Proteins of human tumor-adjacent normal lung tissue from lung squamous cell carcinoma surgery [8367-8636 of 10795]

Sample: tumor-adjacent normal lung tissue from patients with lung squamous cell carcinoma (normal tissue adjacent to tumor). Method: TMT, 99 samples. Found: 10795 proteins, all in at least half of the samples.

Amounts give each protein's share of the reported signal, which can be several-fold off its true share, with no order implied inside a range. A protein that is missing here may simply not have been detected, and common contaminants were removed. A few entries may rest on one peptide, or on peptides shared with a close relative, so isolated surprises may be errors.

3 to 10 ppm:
ABHD3 – Phospholipase ABHD3 [Q8WU67]
ACVRL1 – Activin receptor type-1-like [P37023]
ADAM12 – Disintegrin and metalloproteinase domain-containing protein 12 [O43184]
ADCK1 – AarF domain-containing protein kinase 1 [Q86TW2]
ADCY7 – Adenylate cyclase type 7 [P51828]
ADGRE3 – Adhesion G protein-coupled receptor E3 [Q9BY15]
ADGRG1 – Adhesion G-protein coupled receptor G1 [Q9Y653]
ADGRL4 – Adhesion G protein-coupled receptor L4 [Q9HBW9]
AFF1 – AF4/FMR2 family member 1 [P51825]
AGO4 – Protein argonaute-4 [Q9HCK5]
ALAS1 – 5-aminolevulinate synthase, non-specific, mitochondrial [P13196]
ALS2CL – ALS2 C-terminal-like protein [Q60I27]
AMBRA1 – Activating molecule in BECN1-regulated autophagy protein 1 [Q9C0C7]
ANKRD10 – Ankyrin repeat domain-containing protein 10 [Q9NXR5]
APBA3 – Amyloid-beta A4 precursor protein-binding family A member 3 [O96018]
ARL5B – ADP-ribosylation factor-like protein 5B [Q96KC2]
B4GALT3 – Beta-1,4-galactosyltransferase 3 [O60512]
BCL2 – Apoptosis regulator Bcl-2 [P10415]
BCL9 – B-cell CLL/lymphoma 9 protein [O00512]
BLTP1 – Bridge-like lipid transfer protein family member 1 [Q2LD37]
BMPER – BMP-binding endothelial regulator protein [Q8N8U9]
BRCA1 – Breast cancer type 1 susceptibility protein [P38398]
C14orf119 – Uncharacterized protein C14orf119 [Q9NWQ9]
C16orf89 – UPF0764 protein C16orf89 [Q6UX73]
C1QTNF2 – Complement C1q tumor necrosis factor-related protein 2 [Q9BXJ5]
C1QTNF7 – Complement C1q tumor necrosis factor-related protein 7 [Q9BXJ2]
C2CD3 – C2 domain-containing protein 3 [Q4AC94]
CARMIL2 – Capping protein, Arp2/3 and myosin-I linker protein 2 [Q6F5E8]
CCNB1 – G2/mitotic-specific cyclin-B1 [P14635]
CCNL2 – Cyclin-L2 [Q96S94]
CCNYL1 – Cyclin-Y-like protein 1 [Q8N7R7]
CD27 – CD27 antigen [P26842]
CDK16 – Cyclin-dependent kinase 16 [Q00536]
CELSR2 – Cadherin EGF LAG seven-pass G-type receptor 2 [Q9HCU4]
CFAP410 – Cilia- and flagella-associated protein 410 [O43822]
CFAP57 – Cilia- and flagella-associated protein 57 [Q96MR6]
CFLAR – CASP8 and FADD-like apoptosis regulator [O15519]
CHD9NB – CHD9 neighbor protein [A0A1B0GV96]
CHKA – Choline kinase alpha [P35790]
CHPF – Chondroitin sulfate synthase 2 [Q8IZ52]
CHPF2 – Chondroitin sulfate glucuronyltransferase [Q9P2E5]
CHRD – Chordin [Q9H2X0]
CHRDL2 – Chordin-like protein 2 [Q6WN34]
CHURC1 – Protein Churchill [Q8WUH1]
CKAP2 – Cytoskeleton-associated protein 2 [Q8WWK9]
CLK2 – Dual specificity protein kinase CLK2 [P49760]
CR2 – Complement receptor type 2 [P20023]
CSNK1G3 – Casein kinase I isoform gamma-3 [Q9Y6M4]
CTDSP2 – Carboxy-terminal domain RNA polymerase II polypeptide A small phosphatase 2 [O14595]
CYP4F3 – Cytochrome P450 4F3 [Q08477]
DDX11 – ATP-dependent DNA helicase DDX11 [Q96FC9]
DERL3 – Derlin-3 [Q96Q80]
DISC1 – Disrupted in schizophrenia 1 protein [Q9NRI5]
DMAC1 – Distal membrane-arm assembly complex protein 1 [Q96GE9]
DNAAF9 – Dynein axonemal assembly factor 9 [Q5TEA3]
DNLZ – DNL-type zinc finger protein [Q5SXM8]
DPP4 – Dipeptidyl peptidase 4 [P27487]
DROSHA – Ribonuclease 3 [Q9NRR4]
DTWD2 – tRNA-uridine aminocarboxypropyltransferase 2 [Q8NBA8]
DUSP14 – Dual specificity protein phosphatase 14 [O95147]
DYNC2LI1 – Cytoplasmic dynein 2 light intermediate chain 1 [Q8TCX1]
EEF1AKMT4 – EEF1A lysine methyltransferase 4 [P0DPD7]
EIF2AK3 – Eukaryotic translation initiation factor 2-alpha kinase 3 [Q9NZJ5]
EMB – Embigin [Q6PCB8]
EMC6 – ER membrane protein complex subunit 6 [Q9BV81]
ENSG00000137700
ENSG00000233732
EPB41L4A – Band 4.1-like protein 4A [Q9HCS5]
EPC1 – Enhancer of polycomb homolog 1 [Q9H2F5]
ERBB3 – Receptor tyrosine-protein kinase erbB-3 [P21860]
EXTL2 – Exostosin-like 2 [Q9UBQ6]
F8 – Coagulation factor VIII [P00451]
FADS1 – Acyl-CoA (8-3)-desaturase [O60427]
FAM83F – Protein FAM83F [Q8NEG4]
FAM89A – Protein FAM89A [Q96GI7]
FBN3 – Fibrillin-3 [Q75N90]
FBXL12 – F-box/LRR-repeat protein 12 [Q9NXK8]
FBXO44 – F-box only protein 44 [Q9H4M3]
FCAR – Immunoglobulin alpha Fc receptor [P24071]
FGFBP1 – Fibroblast growth factor-binding protein 1 [Q14512]
FPR1 – fMet-Leu-Phe receptor [P21462]
FZR1 – Fizzy-related protein homolog [Q9UM11]
GALNT6 – Polypeptide N-acetylgalactosaminyltransferase 6 [Q8NCL4]
GATAD1 – GATA zinc finger domain-containing protein 1 [Q8WUU5]
GCH1 – GTP cyclohydrolase 1 [P30793]
GID4 – Glucose-induced degradation protein 4 homolog [Q8IVV7]
GLCCI1 – Glucocorticoid-induced transcript 1 protein [Q86VQ1]
GNA15 – Guanine nucleotide-binding protein subunit alpha-15 [P30679]
GPN2 – GPN-loop GTPase 2 [Q9H9Y4]
GSDMA – Gasdermin-A [Q96QA5]
GSDMC – Gasdermin-C [Q9BYG8]
GTF2H5 – General transcription factor IIH subunit 5 [Q6ZYL4]
GTF3A – Transcription factor IIIA [Q92664]
GZMB – Granzyme B [P10144]
HAMP – Hepcidin [P81172]
HOMER2 – Homer protein homolog 2 [Q9NSB8]
HPS1 – BLOC-3 complex member HPS1 [Q92902]
HSD17B13 – 17-beta-hydroxysteroid dehydrogenase 13 [Q7Z5P4]
HSD17B14 – L-fucose dehydrogenase [Q9BPX1]
IFRD1 – Interferon-related developmental regulator 1 [O00458]
IL32 – Interleukin-32 [P24001]
INA – Alpha-internexin [Q16352]
INCENP – Inner centromere protein [Q9NQS7]
IQCB1 – IQ calmodulin-binding motif-containing protein 1 [Q15051]
KANSL2 – KAT8 regulatory NSL complex subunit 2 [Q9H9L4]
KBTBD4 – Kelch repeat and BTB domain-containing protein 4 [Q9NVX7]
KCNJ15 – ATP-sensitive inward rectifier potassium channel 15 [Q99712]
KCTD1 – BTB/POZ domain-containing protein KCTD1 [Q719H9]
KCTD3 – BTB/POZ domain-containing protein KCTD3 [Q9Y597]
KDM8 – Bifunctional peptidase and arginyl-hydroxylase JMJD5 [Q8N371]
KICS2 – KICSTOR subunit 2 [Q96MD2]
KIF22 – Kinesin-like protein KIF22 [Q14807]
KIF7 – Kinesin-like protein KIF7 [Q2M1P5]
KLHDC2 – Kelch domain-containing protein 2 [Q9Y2U9]
KLHL12 – Kelch-like protein 12 [Q53G59]
KMT2E – Inactive histone-lysine N-methyltransferase 2E [Q8IZD2]
LETMD1 – LETM1 domain-containing protein 1 [Q6P1Q0]
LIN9 – Protein lin-9 homolog [Q5TKA1]
LIPH – Lipase member H [Q8WWY8]
LRIG1 – Leucine-rich repeats and immunoglobulin-like domains protein 1 [Q96JA1]
LRP4 – Low-density lipoprotein receptor-related protein 4 [O75096]
LRRC8D – Volume-regulated anion channel subunit LRRC8D [Q7L1W4]
LZTS3 – Leucine zipper putative tumor suppressor 3 [O60299]
MAD2L1BP – MAD2L1-binding protein [Q15013]
MAGOH – Protein mago nashi homolog [P61326]
MALSU1 – Mitochondrial assembly of ribosomal large subunit protein 1 [Q96EH3]
MAPK8IP3 – C-Jun-amino-terminal kinase-interacting protein 3 [Q9UPT6]
MCTP2 – Multiple C2 and transmembrane domain-containing protein 2 [Q6DN12]
MEA1 – Male-enhanced antigen 1 [Q16626]
MED13 – Mediator of RNA polymerase II transcription subunit 13 [Q9UHV7]
MERTK – Tyrosine-protein kinase Mer [Q12866]
METRNL – Meteorin-like protein [Q641Q3]
MEX3A – RNA-binding protein MEX3A [A1L020]
MEX3D – RNA-binding protein MEX3D [Q86XN8]
MID2 – Probable E3 ubiquitin-protein ligase MID2 [Q9UJV3]
MITD1 – MIT domain-containing protein 1 [Q8WV92]
MNT – Max-binding protein MNT [Q99583]
MRGPRF – Mas-related G-protein coupled receptor member F [Q96AM1]
MS4A6A – Membrane-spanning 4-domains subfamily A member 6A [Q9H2W1]
MT-CO3 – Cytochrome c oxidase subunit 3 [P00414]
MTNAP1 – Mitochondrial nucleoid-associated protein 1 [Q9BSJ5]
MYBPC1 – Myosin-binding protein C, slow-type [Q00872]
MYSM1 – Deubiquitinase MYSM1 [Q5VVJ2]
NAALADL2 – Inactive N-acetylated-alpha-linked acidic dipeptidase-like protein 2 [Q58DX5]
NARF – Nuclear prelamin A recognition factor [Q9UHQ1]
NAT14 – Probable N-acetyltransferase 14 [Q8WUY8]
NCS1 – Neuronal calcium sensor 1 [P62166]
NGFR – Tumor necrosis factor receptor superfamily member 16 [P08138]
NTN1 – Netrin-1 [O95631]
NTRK2 – BDNF/NT-3 growth factors receptor [Q16620]
NUDT8 – Mitochondrial coenzyme A diphosphatase NUDT8 [Q8WV74]
NUF2 – Kinetochore protein Nuf2 [Q9BZD4]
NYNRIN – Protein NYNRIN [Q9P2P1]
ORMDL3 – ORM1-like protein 3 [Q8N138]
OTUD1 – OTU domain-containing protein 1 [Q5VV17]
OTUD5 – OTU domain-containing protein 5 [Q96G74]
PACRG – Parkin coregulated gene protein [Q96M98]
PAGR1 – PAXIP1-associated glutamate-rich protein 1 [Q9BTK6]
PARD6G – Partitioning defective 6 homolog gamma [Q9BYG4]
PASK – PAS domain-containing serine/threonine-protein kinase [Q96RG2]
PATZ1 – POZ-, AT hook-, and zinc finger-containing protein 1 [Q9HBE1]
PCDH7 – Protocadherin-7 [O60245]
PGPEP1 – Pyroglutamyl-peptidase 1 [Q9NXJ5]
PHACTR1 – Phosphatase and actin regulator 1 [Q9C0D0]
PHLPP1 – PH domain leucine-rich repeat-containing protein phosphatase 1 [O60346]
PIAS4 – E3 SUMO-protein ligase PIAS4 [Q8N2W9]
PIGBOS1 – Protein PIGBOS1 [A0A0B4J2F0]
PIGG – GPI ethanolamine phosphate transferase 2, catalytic subunit [Q5H8A4]
PIGH – Phosphatidylinositol N-acetylglucosaminyltransferase subunit H [Q14442]
PIK3R6 – Phosphoinositide 3-kinase regulatory subunit 6 [Q5UE93]
PLEKHB2 – Pleckstrin homology domain-containing family B member 2 [Q96CS7]
PMS1 – PMS1 protein homolog 1 [P54277]
PNPLA4 – Patatin-like phospholipase domain-containing protein 4 [P41247]
POLE – DNA polymerase epsilon catalytic subunit A [Q07864]
POMGNT1 – Protein O-linked-mannose beta-1,2-N-acetylglucosaminyltransferase 1 [Q8WZA1]
POMGNT2 – Protein O-linked-mannose beta-1,4-N-acetylglucosaminyltransferase 2 [Q8NAT1]
PPP1R3G – Protein phosphatase 1 regulatory subunit 3G [B7ZBB8]
PRDM11 – PR domain-containing protein 11 [Q9NQV5]
PRR15L – Proline-rich protein 15-like protein [Q9BU68]
PRR4 – Proline-rich protein 4 [Q16378]
PRUNE2 – Protein prune homolog 2 [Q8WUY3]
PTP4A3 – Protein tyrosine phosphatase type IVA 3 [O75365]
PUS7L – Pseudouridylate synthase PUS7L [Q9H0K6]
RAB3IP – Rab-3A-interacting protein [Q96QF0]
RALGPS2 – Ras-specific guanine nucleotide-releasing factor RalGPS2 [Q86X27]
RASGRP1 – RAS guanyl-releasing protein 1 [O95267]
RASSF6 – Ras association domain-containing protein 6 [Q6ZTQ3]
RASSF7 – Ras association domain-containing protein 7 [Q02833]
RBBP8NL – RBBP8 N-terminal-like protein [Q8NC74]
RFLNB – Refilin-B [Q8N5W9]
RGP1 – RAB6A-GEF complex partner protein 2 [Q92546]
RINL – Ras and Rab interactor-like protein [Q6ZS11]
RNF146 – E3 ubiquitin-protein ligase RNF146 [Q9NTX7]
RPGR – X-linked retinitis pigmentosa GTPase regulator [Q92834]
RRAGB – Ras-related GTP-binding protein B [Q5VZM2]
RRAGD – Ras-related GTP-binding protein D [Q9NQL2]
RRP36 – Ribosomal RNA processing protein 36 homolog [Q96EU6]
SCGB3A2 – Secretoglobin family 3A member 2 [Q96PL1]
SCUBE3 – Signal peptide, CUB and EGF-like domain-containing protein 3 [Q8IX30]
SEMA7A – Semaphorin-7A [O75326]
SERAC1 – Protein SERAC1 [Q96JX3]
SETD1B – Histone-lysine N-methyltransferase SETD1B [Q9UPS6]
SH2D3A – SH2 domain-containing protein 3A [Q9BRG2]
SINHCAF – SIN3-HDAC complex-associated factor [Q9NP50]
SLAMF1 – Signaling lymphocytic activation molecule [Q13291]
SLC25A17 – Peroxisomal membrane protein PMP34 [O43808]
SLC26A2 – Sulfate transporter [P50443]
SLC26A6 – Solute carrier family 26 member 6 [Q9BXS9]
SLC38A2 – Sodium-coupled neutral amino acid symporter 2 [Q96QD8]
SLC39A6 – Zinc transporter ZIP6 [Q13433]
SLC7A1 – High affinity cationic amino acid transporter 1 [P30825]
SLC7A6OS – Probable RNA polymerase II nuclear localization protein SLC7A6OS [Q96CW6]
SMYD4 – Protein-lysine N-methyltransferase SMYD4 [Q8IYR2]
SNX13 – Sorting nexin-13 [Q9Y5W8]
SNX19 – Sorting nexin-19 [Q92543]
SOX13 – Transcription factor SOX-13 [Q9UN79]
SPAG5 – Sperm-associated antigen 5 [Q96R06]
SPTLC3 – Serine palmitoyltransferase 3 [Q9NUV7]
ST7 – Suppressor of tumorigenicity 7 protein [Q9NRC1]
STAT4 – Signal transducer and activator of transcription 4 [Q14765]
STC1 – Stanniocalcin-1 [P52823]
STK11 – Serine/threonine-protein kinase STK11 [Q15831]
SUPT20H – Transcription factor SPT20 homolog [Q8NEM7]
SYNGR1 – Synaptogyrin-1 [O43759]
TAB3 – TGF-beta-activated kinase 1 and MAP3K7-binding protein 3 [Q8N5C8]
TAF9B – Transcription initiation factor TFIID subunit 9B [Q9HBM6]
TAMALIN – Protein TAMALIN [Q7Z6J2]
TBC1D31 – TBC1 domain family member 31 [Q96DN5]
TBX3 – T-box transcription factor TBX3 [O15119]
TDG – G/T mismatch-specific thymine DNA glycosylase [Q13569]
TEAD1 – Transcriptional enhancer factor TEF-1 [P28347]
TERF1 – Telomeric repeat-binding factor 1 [P54274]
TJP2 – Tight junction protein 2 [Q9UDY2]
TMEM177 – Transmembrane protein 177 [Q53S58]
TMEM59 – Transmembrane protein 59 [Q9BXS4]
TMPPE – Transmembrane protein with metallophosphoesterase domain [Q6ZT21]
TMUB2 – Transmembrane and ubiquitin-like domain-containing protein 2 [Q71RG4]
TNK2 – Activated CDC42 kinase 1 [Q07912]
TRAF1 – TNF receptor-associated factor 1 [Q13077]
TRAF3IP2 – E3 ubiquitin ligase TRAF3IP2 [O43734]
TRIT1 – tRNA dimethylallyltransferase [Q9H3H1]
TRMT13 – tRNA:m(4)X modification enzyme TRM13 homolog [Q9NUP7]
TRPS1 – Zinc finger transcription factor Trps1 [Q9UHF7]
TRPV4 – Transient receptor potential cation channel subfamily V member 4 [Q9HBA0]
TSEN2 – tRNA-splicing endonuclease subunit Sen2 [Q8NCE0]
TUSC1 – Tumor suppressor candidate gene 1 protein [Q2TAM9]
TUT1 – Speckle targeted PIP5K1A-regulated poly(A) polymerase [Q9H6E5]
TXNDC15 – Thioredoxin domain-containing protein 15 [Q96J42]
UBALD1 – UBA-like domain-containing protein 1 [Q8TB05]
UBIAD1 – UbiA prenyltransferase domain-containing protein 1 [Q9Y5Z9]
UBL3 – Ubiquitin-like protein 3 [O95164]
UBXN2A – UBX domain-containing protein 2A [P68543]
UMAD1 – UBAP1-MVB12-associated (UMA)-domain containing protein 1 [C9J7I0]
UPK1B – Uroplakin-1b [O75841]
VANGL1 – Vang-like protein 1 [Q8TAA9]
VASH1 – Tubulinyl-Tyr carboxypeptidase 1 [Q7L8A9]
VCF1 – Protein VCF1 [Q969W3]
WNK2 – Serine/threonine-protein kinase WNK2 [Q9Y3S1]
XIRP2 – Xin actin-binding repeat-containing protein 2 [A4UGR9]
ZBED6 – Zinc finger BED domain-containing protein 6 [P86452]
ZBTB2 – Zinc finger and BTB domain-containing protein 2 [Q8N680]
ZBTB33 – Transcriptional regulator Kaiso [Q86T24]
ZC3H8 – Zinc finger CCCH domain-containing protein 8 [Q8N5P1]
ZDHHC21 – Palmitoyltransferase ZDHHC21 [Q8IVQ6]
ZNF407 – Zinc finger protein 407 [Q9C0G0]
ZNF513 – Zinc finger protein 513 [Q8N8E2]
ZNF579 – Zinc finger protein 579 [Q8NAF0]
ZNF652 – Zinc finger protein 652 [Q9Y2D9]
ZNF691 – Zinc finger protein 691 [Q5VV52]
ZNF800 – Zinc finger protein 800 [Q2TB10]